Ribosome hibernation promotion factor (hpf) in Mycobacterium tuberculosis

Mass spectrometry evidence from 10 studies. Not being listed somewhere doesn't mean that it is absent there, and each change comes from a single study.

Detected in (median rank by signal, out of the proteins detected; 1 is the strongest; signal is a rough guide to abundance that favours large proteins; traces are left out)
cultured cells — #650 of 2100 (10 studies, middle half 540 to 760)

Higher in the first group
DETA/NO (20 h) vs untreated — Mycobacterium tuberculosis H37Rv cultured in Middlebrook 7H9 broth — 2.1-fold (n=3)

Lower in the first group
corramycin (0.125x MIC, 5 d) vs DMSO — Mycobacterium tuberculosis H37Ra cells grown in 7H9 medium with OADC — 4.7-fold (n=4)